LOC123111968 cinnamyl-alcohol dehydrogenase, Triticum aestivum

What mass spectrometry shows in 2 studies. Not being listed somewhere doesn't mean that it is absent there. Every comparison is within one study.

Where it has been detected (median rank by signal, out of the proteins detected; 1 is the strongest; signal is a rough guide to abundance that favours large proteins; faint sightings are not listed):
root [#170 of 6100 (1 study)]
leaf [#2200 of 4100 (1 study)]

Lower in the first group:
leaves of hydroponically grown wheat seedlings (cultivar Leningradskaya 6); drought (20% PEG-6000, 8 days) vs control: 1.3x (n=3)